## RBM17 RNA binding motif protein 17 in Chlorocebus sabaeus

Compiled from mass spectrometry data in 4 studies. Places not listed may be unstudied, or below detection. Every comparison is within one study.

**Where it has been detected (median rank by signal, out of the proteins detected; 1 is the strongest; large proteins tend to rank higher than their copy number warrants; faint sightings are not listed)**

COS-7 cells [rank 1400 of 7900 (1 study)]
Vero E6 cells [rank 1400 of 5100 (2 studies, 1100 to 1700)]
Vero E6 cells (Chlorocebus sabaeus with Severe acute respiratory syndrome coronavirus 2) [rank 1600 of 4400 (3 studies, 1000 to 3000)]